MAN1B1, alpha-1,2-Mannosidase in Sus scrofa

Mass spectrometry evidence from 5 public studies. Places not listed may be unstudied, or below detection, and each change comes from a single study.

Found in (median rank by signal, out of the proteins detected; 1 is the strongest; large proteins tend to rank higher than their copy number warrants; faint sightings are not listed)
• anterior pituitary cells	rank 870 of 6400 (1 study)
• pituitary gland	rank 1600 of 6400 (1 study)
• granulosa cells	rank 1400 of 3100 (1 study)
• pancreatic ductal organoids	rank 3200 of 8300 (1 study)

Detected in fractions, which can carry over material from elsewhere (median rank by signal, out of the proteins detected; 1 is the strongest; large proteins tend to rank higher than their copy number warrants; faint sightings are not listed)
• gastric parietal cells, stimulation-associated vesicles	rank 300 of 2400 (1 study)